## Leucine zipper protein 2 (Luzp2), Mus musculus

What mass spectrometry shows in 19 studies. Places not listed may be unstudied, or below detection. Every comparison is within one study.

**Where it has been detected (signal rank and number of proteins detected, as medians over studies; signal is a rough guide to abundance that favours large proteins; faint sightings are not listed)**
- cerebrospinal fluid  rank 600 of 1900 (5 studies, 310 to 960)
- primary neurons  rank 2700 of 9200 (1 study)
- astrocytes  rank 2500 of 6200 (1 study)
- striatum  rank 3900 of 7700 (2 studies, 3800 to 4000)
- cerebellum  rank 3500 of 6000 (2 studies, 2900 to 4200)
- hypothalamus  rank 3800 of 6600 (2 studies, 3000 to 4600)
- microglia  rank 3800 of 6300 (1 study)
- thalamus  rank 4900 of 8800 (1 study)
- brain  rank 4600 of 7600 (5 studies, 1700 to 5100)
- hippocampal neurons  rank 4800 of 8000 (1 study)

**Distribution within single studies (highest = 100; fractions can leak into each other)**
- brain 100, liver 31, kidney 20

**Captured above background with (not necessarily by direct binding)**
- anti-IgLON5 antibody-induced IgLON5 cluster proximity labeling vs control IgG labeling [primary hippocampal neurons from wild-type neonatal mice cultured to DIV12, biotinylated by antibody-guided proximity labeling]: quantified only in anti-IgLON5 (n=4)

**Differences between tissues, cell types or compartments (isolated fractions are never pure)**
- kidney vs brain [Mus musculus]: 5.2× lower (n=2)
- liver vs brain [Mus musculus]: 3.2× lower (n=2)